**Metabolites identified in small intestine lumen contents of young mice**

Contents of the small intestine lumen were collected from young mice, extracted with ethanol and analysed by untargeted liquid chromatography–tandem mass spectrometry. Compounds were named by matching fragment spectra against public spectral libraries, so the list covers only molecules that happen to have good library spectra. The small intestine is where dietary protein is digested and most nutrients are absorbed, so its contents mix diet, host secretions and microbial products.

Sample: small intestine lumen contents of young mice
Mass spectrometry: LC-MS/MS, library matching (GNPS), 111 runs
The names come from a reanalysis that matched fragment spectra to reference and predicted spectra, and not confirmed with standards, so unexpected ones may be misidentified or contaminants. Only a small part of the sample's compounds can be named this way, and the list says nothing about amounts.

Pantothenic acid | seen in 106 of 111 runs
Arginine | seen in 105 of 111 runs
Methionine | seen in 103 of 111 runs
CAR 2:0 | seen in 94 of 111 runs
Glycyl-phenylalanine | seen in 69 of 111 runs
pyroGlu-Pro | seen in 68 of 111 runs
Gly-Tyr | seen in 57 of 111 runs
Tyrosine | seen in 48 of 111 runs
Glutamine | seen in 45 of 111 runs
N6-Succinyladenosine | seen in 42 of 111 runs
Histidine | seen in 36 of 111 runs
Tyrosyl-proline | seen in 34 of 111 runs
Glycerophosphocholine | seen in 25 of 111 runs
Serylphenylalanine | seen in 25 of 111 runs
Asparaginyl-phenylalanine | seen in 24 of 111 runs
Valylproline | seen in 20 of 111 runs
Spermidine | seen in 17 of 111 runs
Thr-Phe | seen in 17 of 111 runs
Valylphenylalanine | seen in 15 of 111 runs
gamma-Glutamylmethionine | seen in 14 of 111 runs
Glu-Tyr | seen in 14 of 111 runs
Riboflavin | seen in 10 of 111 runs
Phosphocholine | seen in 8 of 111 runs
Asp-Phe | seen in 7 of 111 runs

Many of the identified molecules are short peptides, often containing phenylalanine or tyrosine, alongside free amino acids such as arginine, methionine and glutamine, which fits ongoing protein digestion in the small intestine. Acetylcarnitine and pantothenic acid (vitamin B5) were also widely detected, and riboflavin less often; the vitamins may come partly from the diet.